# UTP--glucose-1-phosphate uridylyltransferase (UGP2), Macaca fascicularis [A0A2K5VCB0]

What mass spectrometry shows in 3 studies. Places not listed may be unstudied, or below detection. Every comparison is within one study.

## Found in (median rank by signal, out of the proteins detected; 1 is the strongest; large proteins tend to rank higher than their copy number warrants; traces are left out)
spinal cord — no. 440 of 5200 (1 study)
cerebral cortex — no. 490 of 5300 (1 study)
sperm — no. 340 of 1500 (1 study)

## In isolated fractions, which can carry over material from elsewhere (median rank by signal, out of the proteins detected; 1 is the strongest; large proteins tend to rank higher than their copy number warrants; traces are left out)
cerebral cortex, synaptosomes — no. 340 of 7900 (1 study)